Title: Protein content of cultured fibroblasts from healthy human donors (1 to 256 of 4613)

Fibroblasts from healthy people were grown in culture and their whole-cell proteins measured by label-free mass spectrometry. They served as the reference group in a study of a rare neurodevelopmental disorder caused by loss of PPP1R21, a regulatory partner of protein phosphatase 1 that is linked to vesicle transport. Cultured fibroblasts are a common accessible cell model for inherited disorders, though they differ from the neurons and muscle most affected in the disease.

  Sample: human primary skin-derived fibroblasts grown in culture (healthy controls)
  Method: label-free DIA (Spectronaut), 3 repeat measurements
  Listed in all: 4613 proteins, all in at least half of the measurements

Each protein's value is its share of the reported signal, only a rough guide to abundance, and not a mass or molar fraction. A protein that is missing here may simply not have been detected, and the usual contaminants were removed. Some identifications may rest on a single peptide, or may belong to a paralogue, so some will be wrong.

1. VIM, Vimentin  12%
2. H4C1, Histone H4  4.4%
3. LMNA, Prelamin-A/C  1.2%
4. ANXA5, Annexin A5  1.2%
5. GAPDH, Glyceraldehyde-3-phosphate dehydrogenase  1.1%
6. ANXA2, Annexin A2  1.1%
7. FN1, Fibronectin  1%
8. PKM, Pyruvate kinase PKM  0.67%
9. PFN1, Profilin-1  0.63%
10. LDHA, L-lactate dehydrogenase A chain  0.61%
11. H1-5, Histone H1.5  0.57%
12. PPIB, Peptidyl-prolyl cis-trans isomerase B  0.57%
13. PDIA3, Protein disulfide-isomerase A3  0.56%
14. COL1A1, Collagen alpha-1(I) chain  0.5%
15. PRDX1, Peroxiredoxin-1  0.5%
16. CALU, Calumenin  0.44%
17. TUBB, Tubulin beta chain  0.43%
18. HSPB1, Heat shock protein beta-1  0.42%
19. HSP90B1, Endoplasmin  0.38%
20. P4HB, Protein disulfide-isomerase  0.38%
21. EEF2, Elongation factor 2  0.37%
22. MYH9, Myosin-9  0.35%
23. HSPA5, Endoplasmic reticulum chaperone BiP  0.35%
24. ATP5F1A, ATP synthase F(1) complex subunit alpha, mitochondrial  0.34%
25. FLNA, Filamin-A  0.31%
26. SERPINH1, Serpin H1  0.3%
27. RAN, GTP-binding nuclear protein Ran  0.29%
28. YWHAZ, 14-3-3 protein zeta/delta  0.28%
29. ANXA1, Annexin A1  0.28%
30. AHNAK, Neuroblast differentiation-associated protein AHNAK  0.28%
31. S100A6, Protein S100-A6  0.28%
32. ENO1, Alpha-enolase  0.28%
33. CKAP4, Cytoskeleton-associated protein 4  0.26%
34. LGALS1, Galectin-1  0.26%
35. TUBB4B, Tubulin beta-4B chain  0.26%
36. RPS3, Small ribosomal subunit protein uS3  0.26%
37. ALDOA, Fructose-bisphosphate aldolase A  0.26%
38. RPS2, Small ribosomal subunit protein uS5  0.24%
39. FLNC, Filamin-C  0.24%
40. HSPA8, Heat shock cognate 71 kDa protein  0.24%
41. RPS25, Small ribosomal subunit protein eS25  0.23%
42. CYB5R3, NADH-cytochrome b5 reductase 3  0.23%
43. PRDX6, Peroxiredoxin-6  0.23%
44. RPL6, Large ribosomal subunit protein eL6  0.23%
45. RPS13, Small ribosomal subunit protein uS15  0.23%
46. FKBP9, Peptidyl-prolyl cis-trans isomerase FKBP9  0.22%
47. PPIA, Peptidyl-prolyl cis-trans isomerase A  0.22%
48. RPL13, Large ribosomal subunit protein eL13  0.21%
49. MSN, Moesin  0.21%
50. CLTC, Clathrin heavy chain 1  0.21%
51. HNRNPC, Heterogeneous nuclear ribonucleoproteins C1/C2  0.2%
52. HNRNPA2B1, Heterogeneous nuclear ribonucleoproteins A2/B1  0.2%
53. HSPA2, Heat shock-related 70 kDa protein 2  0.2%
54. VAT1, Synaptic vesicle membrane protein VAT-1 homolog  0.2%
55. RPL22, Large ribosomal subunit protein eL22  0.2%
56. RACK1, Small ribosomal subunit protein RACK1  0.2%
57. RPL27, Large ribosomal subunit protein eL27  0.2%
58. CLIC1, Chloride intracellular channel protein 1  0.2%
59. RPS9, Small ribosomal subunit protein uS4  0.19%
60. HSP90AB1, Heat shock protein HSP 90-beta  0.19%
61. ARF4, ADP-ribosylation factor 4  0.18%
62. DES, Desmin  0.18%
63. TPM4, Tropomyosin alpha-4 chain  0.18%
64. RPL15, Large ribosomal subunit protein eL15  0.18%
65. RPL27A, Large ribosomal subunit protein uL15  0.18%
66. COL1A2, Collagen alpha-2(I) chain  0.17%
67. ATP5F1B, ATP synthase F(1) complex subunit beta, mitochondrial  0.17%
68. NCL, Nucleolin  0.17%
69. LRRC59, Leucine-rich repeat-containing protein 59  0.16%
70. RPL7, Large ribosomal subunit protein uL30  0.16%
71. CALD1, Caldesmon  0.16%
72. CTSD, Cathepsin D  0.16%
73. TAGLN, Transgelin  0.16%
74. CD44, CD44 antigen  0.16%
75. ANPEP, Aminopeptidase N  0.16%
76. WDR1, WD repeat-containing protein 1  0.16%
77. GANAB, Neutral alpha-glucosidase AB  0.15%
78. RPL18, Large ribosomal subunit protein eL18  0.15%
79. HSPE1, 10 kDa heat shock protein, mitochondrial  0.15%
80. COL12A1, Collagen alpha-1(XII) chain  0.15%
81. AKAP17A, A-kinase anchor protein 17A  0.15%
82. RPS3A, Small ribosomal subunit protein eS1  0.15%
83. DPYSL2, Dihydropyrimidinase-related protein 2  0.15%
84. RPS15A, Small ribosomal subunit protein uS8  0.15%
85. RPN1, Dolichyl-diphosphooligosaccharide--protein glycosyltransferase subunit 1  0.15%
86. MYL6, Myosin light polypeptide 6  0.15%
87. TCP1, T-complex protein 1 subunit alpha  0.15%
88. RPSA, Small ribosomal subunit protein uS2  0.14%
89. TXNDC5, Thioredoxin domain-containing protein 5  0.14%
90. SRSF11, Serine/arginine-rich splicing factor 11  0.14%
91. CAV1, Caveolin-1  0.14%
92. PDIA6, Protein disulfide-isomerase A6  0.14%
93. TNXB, Tenascin-X  0.14%
94. HSP90AA1, Heat shock protein HSP 90-alpha  0.14%
95. PTMS, Parathymosin  0.14%
96. PLEC, Plectin  0.14%
97. ITGB1, Integrin beta-1  0.14%
98. HNRNPK, Heterogeneous nuclear ribonucleoprotein K  0.14%
99. VCP, Transitional endoplasmic reticulum ATPase  0.14%
100. RPL4, Large ribosomal subunit protein uL4  0.13%
101. RPL35, Large ribosomal subunit protein uL29  0.13%
102. S100A4, Protein S100-A4  0.13%
103. BLTP3A, Bridge-like lipid transfer protein family member 3A  0.13%
104. RPS18, Small ribosomal subunit protein uS13  0.13%
105. CD63, CD63 antigen  0.13%
106. TXN, Thioredoxin  0.13%
107. P4HA2, Prolyl 4-hydroxylase subunit alpha-2  0.13%
108. FSCN1, Fascin  0.13%
109. PUM1, Pumilio homolog 1  0.13%
110. RPS6, Small ribosomal subunit protein eS6  0.13%
111. RPL34, Large ribosomal subunit protein eL34  0.13%
112. RPL3, Large ribosomal subunit protein uL3  0.13%
113. TAGLN2, Transgelin-2  0.13%
114. RPS16, Small ribosomal subunit protein uS9  0.13%
115. RCN3, Reticulocalbin-3  0.13%
116. ARPC4, Actin-related protein 2/3 complex subunit 4  0.12%
117. MYDGF, Myeloid-derived growth factor  0.12%
118. VCL, Vinculin  0.12%
119. RPL17, Large ribosomal subunit protein uL22  0.12%
120. EIF4A1, Eukaryotic initiation factor 4A-I  0.12%
121. RPS14, Small ribosomal subunit protein uS11  0.12%
122. CALR, Calreticulin  0.12%
123. LAMP1, Lysosome-associated membrane glycoprotein 1  0.12%
124. SRSF3, Serine/arginine-rich splicing factor 3  0.12%
125. RPL11, Large ribosomal subunit protein uL5  0.12%
126. FAU, Ubiquitin-like FUBI-ribosomal protein eS30 fusion protein  0.12%
127. UGDH, UDP-glucose 6-dehydrogenase  0.12%
128. VDAC2, Non-selective voltage-gated ion channel VDAC2  0.12%
129. CANX, Calnexin  0.11%
130. RPS19, Small ribosomal subunit protein eS19  0.11%
131. MYOF, Myoferlin  0.11%
132. DDOST, Dolichyl-diphosphooligosaccharide--protein glycosyltransferase 48 kDa subunit  0.11%
133. RPL7A, Large ribosomal subunit protein eL8  0.11%
134. ZYX, Zyxin  0.11%
135. UCHL1, Ubiquitin carboxyl-terminal hydrolase isozyme L1  0.11%
136. COL6A2, Collagen alpha-2(VI) chain  0.11%
137. RAB7A, Ras-related protein Rab-7a  0.11%
138. TALDO1, Transaldolase  0.11%
139. RCN1, Reticulocalbin-1  0.11%
140. EHD2, EH domain-containing protein 2  0.11%
141. PHGDH, D-3-phosphoglycerate dehydrogenase  0.11%
142. EEF1G, Elongation factor 1-gamma  0.11%
143. FKBP10, Peptidyl-prolyl cis-trans isomerase FKBP10  0.1%
144. NT5E, 5'-nucleotidase  0.1%
145. PRKCSH, Glucosidase 2 subunit beta  0.1%
146. SH3BGRL3, SH3 domain-binding glutamic acid-rich-like protein 3  0.1%
147. HNRNPD, Heterogeneous nuclear ribonucleoprotein D0  0.1%
148. RPL8, Large ribosomal subunit protein uL2  0.1%
149. ANXA6, Annexin A6  0.099%
150. NCOA5, Nuclear receptor coactivator 5  0.099%
151. CRIP1, Cysteine-rich protein 1  0.098%
152. RPL10A, Large ribosomal subunit protein uL1  0.098%
153. TLN1, Talin-1  0.097%
154. TPI1, Triosephosphate isomerase  0.096%
155. SND1, Staphylococcal nuclease domain-containing protein 1  0.096%
156. VDAC1, Non-selective voltage-gated ion channel VDAC1  0.095%
157. ARMC5, Armadillo repeat-containing protein 5  0.095%
158. MDH2, Malate dehydrogenase, mitochondrial  0.094%
159. SLC25A3, Solute carrier family 25 member 3  0.091%
160. COL6A1, Collagen alpha-1(VI) chain  0.091%
161. TMSB4X, Thymosin beta-4  0.091%
162. LGALS3, Galectin-3  0.091%
163. RPS28, Small ribosomal subunit protein eS28  0.089%
164. YWHAE, 14-3-3 protein epsilon  0.088%
165. RTN4, Reticulon-4  0.088%
166. S100A11, Protein S100-A11  0.088%
167. TNC, Tenascin  0.088%
168. RPL12, Large ribosomal subunit protein uL11  0.087%
169. HSPD1, 60 kDa heat shock protein, mitochondrial  0.087%
170. SSR1, Translocon-associated protein subunit alpha  0.086%
171. HADHB, Trifunctional enzyme subunit beta, mitochondrial  0.086%
172. RPS8, Small ribosomal subunit protein eS8  0.086%
173. CAVIN1, Caveolae-associated protein 1  0.085%
174. DPYSL4, Dihydropyrimidinase-related protein 4  0.085%
175. SHMT2, Serine hydroxymethyltransferase, mitochondrial  0.085%
176. ERP29, Endoplasmic reticulum resident protein 29  0.085%
177. GSTO1, Glutathione S-transferase omega-1  0.084%
178. YWHAB, 14-3-3 protein beta/alpha  0.084%
179. MVP, Major vault protein  0.084%
180. ACLY, ATP-citrate synthase  0.084%
181. RPS12, Small ribosomal subunit protein eS12  0.083%
182. LDHB, L-lactate dehydrogenase B chain  0.083%
183. FLNB, Filamin-B  0.082%
184. SPTAN1, Spectrin alpha chain, non-erythrocytic 1  0.082%
185. RPL24, Large ribosomal subunit protein eL24  0.082%
186. CCT8, T-complex protein 1 subunit theta  0.081%
187. GARS1, Glycine--tRNA ligase  0.081%
188. TKT, Transketolase  0.08%
189. PHB2, Prohibitin-2  0.08%
190. IQGAP1, Ras GTPase-activating-like protein IQGAP1  0.08%
191. PSAT1, Phosphoserine aminotransferase  0.08%
192. PRDX4, Peroxiredoxin-4  0.08%
193. LMAN2, Vesicular integral-membrane protein VIP36  0.08%
194. SEPTIN9, Septin-9  0.08%
195. ILF2, Interleukin enhancer-binding factor 2  0.08%
196. SEC61B, Protein transport protein Sec61 subunit beta  0.079%
197. CAVIN3, Caveolae-associated protein 3  0.079%
198. PGRMC2, Membrane-associated progesterone receptor component 2  0.079%
199. ARPC5, Actin-related protein 2/3 complex subunit 5  0.078%
200. RPS4X, Small ribosomal subunit protein eS4, X isoform  0.078%
201. MDH1, Malate dehydrogenase, cytoplasmic  0.077%
202. STT3A, Dolichyl-diphosphooligosaccharide--protein glycosyltransferase subunit STT3A  0.077%
203. RPL36, Large ribosomal subunit protein eL36  0.077%
204. PHB1, Prohibitin 1  0.077%
205. ARPC3, Actin-related protein 2/3 complex subunit 3  0.076%
206. CTSZ, Cathepsin Z  0.076%
207. GDI2, Rab GDP dissociation inhibitor beta  0.076%
208. CAPN2, Calpain-2 catalytic subunit  0.076%
209. SRSF1, Serine/arginine-rich splicing factor 1  0.075%
210. SPTBN1, Spectrin beta chain, non-erythrocytic 1  0.074%
211. RPS7, Small ribosomal subunit protein eS7  0.074%
212. CCT3, T-complex protein 1 subunit gamma  0.074%
213. PDIA4, Protein disulfide-isomerase A4  0.074%
214. SFPQ, Splicing factor, proline- and glutamine-rich  0.073%
215. RPLP2, Large ribosomal subunit protein P2  0.073%
216. PCBP2, Poly(rC)-binding protein 2  0.073%
217. PRDX5, Peroxiredoxin-5, mitochondrial  0.073%
218. ACTN4, Alpha-actinin-4  0.073%
219. RPL31, Large ribosomal subunit protein eL31  0.073%
220. CAPZB, F-actin-capping protein subunit beta  0.073%
221. CTTN, Src substrate cortactin  0.073%
222. RPL19, Large ribosomal subunit protein eL19  0.072%
223. AP2M1, AP-2 complex subunit mu  0.072%
224. MYO1C, Unconventional myosin-Ic  0.072%
225. MYADM, Myeloid-associated differentiation marker  0.072%
226. SCP2, Sterol carrier protein 2  0.071%
227. EIF2S1, Eukaryotic translation initiation factor 2 subunit 1  0.071%
228. RRBP1, Ribosome-binding protein 1  0.071%
229. HNRNPU, Heterogeneous nuclear ribonucleoprotein U  0.07%
230. UBA1, Ubiquitin-like modifier-activating enzyme 1  0.07%
231. FKBP1A, Peptidyl-prolyl cis-trans isomerase FKBP1A  0.07%
232. TPM1, Tropomyosin alpha-1 chain  0.069%
233. RAD23B, UV excision repair protein RAD23 homolog B  0.069%
234. HSPA9, Stress-70 protein, mitochondrial  0.069%
235. PSMA6, Proteasome subunit alpha type-6  0.068%
236. RPS20, Small ribosomal subunit protein uS10  0.068%
237. PRDX3, Thioredoxin-dependent peroxide reductase, mitochondrial  0.068%
238. COPB2, Coatomer subunit beta'  0.068%
239. TUFM, Elongation factor Tu, mitochondrial  0.068%
240. HADHA, Trifunctional enzyme subunit alpha, mitochondrial  0.067%
241. HNRNPM, Heterogeneous nuclear ribonucleoprotein M  0.066%
242. ATP2A2, Sarcoplasmic/endoplasmic reticulum calcium ATPase 2  0.066%
243. MMP14, Matrix metalloproteinase-14  0.066%
244. APMAP, Adipocyte plasma membrane-associated protein  0.066%
245. PSMA4, Proteasome subunit alpha type-4  0.066%
246. PLIN3, Perilipin-3  0.066%
247. CORO1C, Coronin-1C  0.066%
248. ANXA11, Annexin A11  0.065%
249. SEC31A, Protein transport protein Sec31A  0.065%
250. CCT4, T-complex protein 1 subunit delta  0.065%
251. CFL1, Cofilin-1  0.064%
252. ARPC2, Actin-related protein 2/3 complex subunit 2  0.064%
253. RPL28, Large ribosomal subunit protein eL28  0.064%
254. YWHAQ, 14-3-3 protein theta  0.063%
255. COL6A3, Collagen alpha-3(VI) chain  0.063%
256. G6PD, Glucose-6-phosphate 1-dehydrogenase  0.063%

Vimentin, the intermediate filament typical of mesenchymal cells, leads the list. Secreted matrix proteins and the machinery that folds and exports them, including fibronectin, type I collagen, the collagen chaperone serpin H1 and the ER proteins PPIB, P4HB and calumenin, rank high, as expected for matrix-producing fibroblasts. Filamin-C, usually thought of as a muscle protein, is also detected at a fair level.